Nuclear pore complex protein NUP85 (NUP85) in Arabidopsis thaliana

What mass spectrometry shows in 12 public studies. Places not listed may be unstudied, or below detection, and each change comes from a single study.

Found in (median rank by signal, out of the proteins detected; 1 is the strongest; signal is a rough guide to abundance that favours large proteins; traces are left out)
• root; rank 2900 of 6600 (5 studies, 1700 to 5400)
• seed; rank 4000 of 7800 (1 study)
• seedling; rank 3400 of 5500 (2 studies, 2900 to 3900)
• whole plant; rank 6000 of 10000 (1 study)

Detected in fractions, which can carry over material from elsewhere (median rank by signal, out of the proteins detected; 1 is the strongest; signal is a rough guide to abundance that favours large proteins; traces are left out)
• leaf nuclei, nuclear extract; rank 140 of 1600 (1 study)
• inflorescence, nuclei-enriched extract; rank 760 of 3200 (1 study)

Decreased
• Arabidopsis thaliana plants; nitrogen starvation vs control with nitrogen, in atg5 knockout: 1.7x (n=4)
• Arabidopsis thaliana plants; carbon starvation vs control with carbon, in atg7 knockout: 2.4x (n=4)
• Arabidopsis thaliana plants; carbon starvation vs control with carbon, in atg8 nine-gene mutant: 4.9x (n=4)